# Plasmodium falciparum PF3D7_1235300 CCR4-NOT transcription complex subunit 4, putative

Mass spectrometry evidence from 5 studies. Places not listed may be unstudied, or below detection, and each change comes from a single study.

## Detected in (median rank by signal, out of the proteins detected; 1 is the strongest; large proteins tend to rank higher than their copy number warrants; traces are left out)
• gametocytes [#920 of 4300 (1 study)]
• cultured cells [#920 of 3800 (2 studies, 750 to 1100)]
• asexual blood stage (Plasmodium falciparum with Homo sapiens) [#1400 of 5900 (1 study)]
• cultured cells (Plasmodium falciparum with Homo sapiens) [#940 of 2500 (1 study)]

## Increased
• Plasmodium falciparum parasites in cultured human red blood cells, whole cell lysate; GID2 knockout vs wild type: 1.7-fold (n=5)

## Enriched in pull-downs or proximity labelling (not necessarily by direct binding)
• streptavidin pull-downs from schizont-stage Plasmodium falciparum NF54 parasites cultured in human erythrocytes; PfSAMS-GFP-BirA pull-down vs wild-type NF54 control pull-down: quantified only in PfSAMS BioID (n=3)